# nrxn1a Neurexin-1a in Danio rerio

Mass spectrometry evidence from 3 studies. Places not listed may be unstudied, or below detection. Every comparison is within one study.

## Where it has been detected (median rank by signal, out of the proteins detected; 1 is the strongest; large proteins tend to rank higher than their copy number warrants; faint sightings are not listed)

• retina — #860 of 1300 (1 study)
• larva — #2500 of 6000 (1 study)
• embryo — #5200 of 7700 (1 study)